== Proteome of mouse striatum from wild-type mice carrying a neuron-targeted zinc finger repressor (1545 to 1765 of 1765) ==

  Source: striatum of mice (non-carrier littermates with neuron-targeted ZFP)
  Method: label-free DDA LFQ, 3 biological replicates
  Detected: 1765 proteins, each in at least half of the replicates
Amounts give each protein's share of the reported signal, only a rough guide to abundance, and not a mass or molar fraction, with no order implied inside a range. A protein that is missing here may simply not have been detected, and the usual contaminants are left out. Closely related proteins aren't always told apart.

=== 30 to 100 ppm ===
  Abce1
  Abhd16a
  Acaa1a/Acaa1b
  Acot11
  Actr3b
  Acy1
  Adcy9
  Aip
  Ampd2
  Anxa11
  Ap3s2
  Apoa1
  Arc
  Arfgap2
  Arhgap21
  Arhgap44
  Arl3
  Arsb
  Bag5
  Brsk2
  Cep170b
  Chmp2a
  Clpp
  Cmpk2
  Copa
  Cops3
  Coq3
  Cyb5r3
  Cyp46a1
  D17h6s53e
  Dab2ip
  Ddb1
  Dnaja3
  Dnajc11
  Eif3e
  Eml1
  Enpp6
  Entpd2
  Erp44
  Ethe1
  Exoc2
  Exoc4
  Fabp7
  Fkbp3
  Fnbp1l
  Fsd1
  G6pdx
  Gabra4
  Gfm1
  Gria3
  Hpcal4
  Hsd17b4
  Htra2
  Htt
  Iars2
  Ipo5
  Kcna2
  Kif3a
  Kif5b
  Ksr1
  Kyat3
  Larp1
  Lrpap1
  Mast3
  Mccc2
  Mical3
  Mlec
  Mpp3
  Mrpl11
  Mrps34
  Myh14
  Myo6
  Ncs1
  Nedd4l
  Nisch
  Nln
  Nop56
  Nptx1
  Osbp
  Pck2
  Pdcd6
  Pgm2l1
  Pgm3
  Phpt1
  Pi4ka
  Pip4p1
  Plppr3
  Ppp6r2
  Prune1
  Psmd11
  Psmd7
  Psme1
  Psmf1
  Ptpra
  Ptrh2
  Qki
  Rab2a
  Rab3gap1
  Rabl6
  Ranbp3
  Rars1
  Rasgrp2
  Rbm39
  Reps1
  Rexo2
  Rgs14
  Rpl22
  Rps6ka5
  Ryr2
  Safb
  Scfd1
  Scg2
  Scp2
  Sec61b
  Serpinb1a
  Sh2d5
  Shank1
  Shisa9
  Slc30a1
  Snrpa
  Snu13
  Snx1
  Spata2l
  Sptb
  Sqstm1
  Srrm1
  Srrt
  Stk32c
  Strn3
  Stxbp5l
  Tamm41
  Tcea1
  Tcof1
  Tjp2
  Tln1
  Tmem121b
  Tom1
  Tomm34
  Tomm40
  Tpm4
  Trappc3
  Trim32
  Tsc2
  Ttll12
  Txnrd2
  Uchl3/Uchl4
  Usp9x
  Vcpip1
  Vps13a
  Vps13c
  Vps29
  Wnk2
  Zfr

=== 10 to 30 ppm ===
  Abl2
  Ank1
  Api5
  Asns
  Bag6
  Blvra
  Cacna2d2
  Cacnb3
  Calb2
  Cdc42bpa
  Cdh8
  Crtc1
  Cyth2
  Daam1
  Dclk2
  Dctn4
  Ddx19a
  Dgke
  Dhodh
  Dhrs4
  Dip2b
  Elmo2
  Elp4
  Ephx2
  Epm2aip1
  Erlin2
  Exoc3
  Flna
  Gna13
  Gtf2i
  Inpp1
  Itfg1
  Kcnb1
  Kpna6
  L2hgdh
  Lamb2
  Lonp1
  Mcts1/Mcts2
  Mrpl24
  Mrrf
  Mta2
  Nampt
  Ncoa5
  Neo1
  Nhlrc2
  Pex5l
  Pip5k1a
  Prkar1b
  Psma6
  Ptgr3
  Rab31
  Rap2c
  Rgs20
  Rmdn3
  RtcA
  Samm50
  Sik3
  Sparcl1
  Sphk2
  Strip1
  Tcerg1
  Top1
  Uap1l1
  Upf1
  Usp15
  Vps45
  Wdr91
  Zdhhc5